# ytrA, HTH-type transcriptional repressor YtrA in Bacillus subtilis

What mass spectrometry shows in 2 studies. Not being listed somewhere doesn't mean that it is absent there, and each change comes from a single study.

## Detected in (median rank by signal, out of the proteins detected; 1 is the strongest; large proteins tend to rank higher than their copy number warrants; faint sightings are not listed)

- cultured cells; rank 1100 of 2200 (1 study)

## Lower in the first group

- Bacillus subtilis PY79 wild-type cells; 3% ethanol (60 min) vs untreated: 1.5-fold (n=3)
- Bacillus subtilis PY79 cells with clean deletion of rsbRA-rsbS and all other stressosome components; 3% ethanol (60 min) vs untreated, in stressosome deletion strain: quantified only in Deletion untreated (n=3)